Title: PP_3707 – DUF6602 domain-containing protein, Pseudomonas putida

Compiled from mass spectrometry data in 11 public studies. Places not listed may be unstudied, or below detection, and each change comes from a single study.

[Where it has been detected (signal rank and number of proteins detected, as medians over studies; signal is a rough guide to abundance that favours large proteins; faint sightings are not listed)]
  cultured cells | #900 of 1900 (10 studies, middle half 760 to 990)

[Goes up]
  Pseudomonas putida KT2440 strain HGL0640 cultured in M9 glucose medium; isoprenol vs no isoprenol: 1.9x (n=3)
  Pseudomonas putida KT2440 isoprenol-producing CRISPRi strains; CRISPRi of PP_0812, PP_4189 vs control strain: 3.7x (n=3)
  Pseudomonas putida KT2440 isoprenol-producing CRISPRi strains; CRISPRi of PP_0813, PP_0814, PP_1769 vs control strain: 3.1x (n=3)
  Pseudomonas putida KT2440 isoprenol-producing CRISPRi strains; CRISPRi of PP_0813, PP_0815, PP_1317 vs control strain: 2.8x (n=3)
  Pseudomonas putida KT2440 isoprenol-producing CRISPRi strains; CRISPRi of PP_0813, PP_1769, PP_4189 vs control strain: 4.5x (n=3)
  Pseudomonas putida KT2440 CRISPRi strains engineered for isoprenol production; CRISPRi PP_0812+PP_0813+PP_1317 vs control strain: 1.8x (n=3)
  Pseudomonas putida KT2440 cells; 0.5 uM PQQ vs DMSO, start-phase culture: 2.2x (n=4)
  Pseudomonas putida KT2440 cells; 50 uM PQQ vs DMSO, start-phase culture: 1.9x (n=4)

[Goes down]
  engineered Pseudomonas putida KT2440 strain grown in M9 minimal medium; p-coumarate added to D-alanine and L-malate vs D-alanine and L-malate alone: 1.6x (n=3)
  Pseudomonas putida KT2440 strain HGL0500 cultured in M9 glucose medium; isoprenol vs no isoprenol: 1.6x (n=3)
  Pseudomonas putida KT2440 strain HGL0638 cultured in M9 glucose medium; isoprenol vs no isoprenol: 1.9x (n=3)
  Pseudomonas putida KT2440 engineered strain 2595; 24 h vs 8 h in deepwell plates: 2.7x (n=3)
  Pseudomonas putida KT2440 engineered strain 2595; 24 h vs 8 h in tubes: 2.3x (n=3)
  Pseudomonas putida KT2440 engineered strain 2595; 48 h vs 8 h in tubes: 12x (n=3)
  Pseudomonas putida KT2440 CRISPRi strains engineered for isoprenol production; CRISPRi PP_0751+PP_4191 vs control strain: 5.2x (n=3)
  genome-reduced Pseudomonas putida KT2440 SEM1.4 cells grown on acetate minimal medium; acetate-evolved clone vs parental strain, both grown in 100 mM acetate: 3.1x (n=4)